Mus musculus VPS10 domain-containing receptor SorCS1 (Sorcs1) [Q9JLC4]

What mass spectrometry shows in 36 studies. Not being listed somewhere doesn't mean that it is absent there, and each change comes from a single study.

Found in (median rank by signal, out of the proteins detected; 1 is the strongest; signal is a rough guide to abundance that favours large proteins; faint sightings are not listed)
• cerebrospinal fluid: rank 520 of 1800 (5 studies, 430 to 710)
• sciatic nerve: rank 2500 of 6400 (5 studies, 2000 to 2900)
• striatum: rank 2700 of 7000 (2 studies, 2600 to 2800)
• hippocampus: rank 3300 of 7000 (2 studies, 2200 to 4500)
• thalamus: rank 4000 of 8800 (1 study)
• primary neurons: rank 4300 of 9200 (1 study)
• midbrain: rank 3200 of 5100 (1 study)
• retina: rank 3800 of 6800 (2 studies, 3600 to 4000)
• dorsal root ganglion: rank 4200 of 7900 (3 studies, 3300 to 4600)
• cortex: rank 3900 of 6700 (1 study)
• spinal cord: rank 4000 of 6900 (1 study)
• brain: rank 4200 of 7600 (7 studies, 1800 to 4800)
• prefrontal cortex: rank 3700 of 5500 (2 studies, 3200 to 4100)
• cerebral cortex: rank 4800 of 7000 (5 studies, 4200 to 4900)

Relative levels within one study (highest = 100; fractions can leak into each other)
• sciatic nerve 100, dorsal root ganglion 39, dorsal spinal cord 15

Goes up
• cerebrospinal fluid of 3-month-old C57BL/6J mice | pexidartinib (PLX3397) microglia depletion vs untreated control | 1.6-fold (n=9)

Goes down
• cerebrospinal fluid of mice | 18 months vs 3 months of age, A30P transgenic | 1.5-fold (n=6)
• decellularized extracellular matrix of colon from mice | DSS colitis day 10 vs healthy | 3-fold (n=5)
• decellularized extracellular matrix of colon from mice | DSS colitis day 38 vs healthy | 6.3-fold (n=5)
• decellularized extracellular matrix of colon from mice | DSS colitis day 80 vs healthy | 24-fold (n=5)

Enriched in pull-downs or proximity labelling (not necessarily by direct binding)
• streptavidin pull-downs of biotinylated proteins from mouse cortical neurons | PSD95 turboID vs cytosolic turboID | 3.3-fold (n=2)
• biotinylated proteins captured from hippocampal CA1 pyramidal neurons of mice | PSD95 intrabody-TurboID vs control TurboID, wild-type mice, 6 months | quantified only in WT 6m PSD95 (n=4)
• streptavidin pull-downs from somatosensory cortex of Tlx3-Cre mice (layer 5 IT neurons) | PSD-targeted TurboID vs no TurboID | 4.8-fold (n=2)
• streptavidin pull-downs from somatosensory cortex of Tlx3-Cre mice (layer 5 IT neurons) | PSD-targeted TurboID vs cytoplasmic TurboID | 4-fold (n=3)
• streptavidin pull-downs from somatosensory cortex of Sim1-Cre mice (layer 5 PT neurons) | PSD-targeted TurboID vs no TurboID | quantified only in Sim1 PSD (n=2)
• streptavidin pull-downs from somatosensory cortex of Sim1-Cre mice (layer 5 PT neurons) | PSD-targeted TurboID vs cytoplasmic TurboID | 3.8-fold (n=3)

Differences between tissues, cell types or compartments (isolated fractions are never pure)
• Mus musculus | dorsal spinal cord vs dorsal root ganglia | 2.5-fold lower (n=6)